Pfk – ATP-dependent 6-phosphofructokinase, Drosophila melanogaster [P52034]

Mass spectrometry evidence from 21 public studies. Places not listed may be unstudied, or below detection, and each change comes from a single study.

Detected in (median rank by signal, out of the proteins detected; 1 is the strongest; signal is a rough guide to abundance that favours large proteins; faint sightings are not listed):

- whole body: no. 180 of 2500 (4 studies, 79 to 330)
- head: no. 250 of 4600 (4 studies, 170 to 450)
- preblastoderm embryo extract: no. 220 of 2500 (1 study)
- flight muscle: no. 240 of 2200 (1 study)
- larva: no. 370 of 5100 (2 studies, 300 to 430)
- prepupa: no. 430 of 6900 (1 study)
- testis: no. 1000 of 5700 (1 study)
- S2R+ cells: no. 980 of 4200 (1 study)
- female reproductive tract: no. 630 of 1700 (1 study)
- midgut: no. 860 of 1400 (3 studies, 760 to 1200)
- embryo: no. 1000 of 1600 (1 study)

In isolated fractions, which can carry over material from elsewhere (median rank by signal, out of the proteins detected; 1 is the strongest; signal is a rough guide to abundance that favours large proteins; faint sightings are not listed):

- brain, mitochondria: no. 140 of 2000 (1 study)
- S2 cells, lipid droplets: no. 470 of 4100 (1 study)

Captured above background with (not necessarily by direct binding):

- Golgi Mgat2-TurboID vs cytosolic V5-TurboID labeling [NeutrAvidin pull-downs of biotinylated proteins from fat body of Drosophila melanogaster larvae 6 h after wing imaginal disc ablation]: 2.2-fold (n=3)
- Golgi Mgat2-TurboID vs cytosolic V5-TurboID labeling [NeutrAvidin pull-downs of biotinylated proteins from fat body of Drosophila melanogaster larvae 0 h after wing imaginal disc ablation]: 2.5-fold (n=3)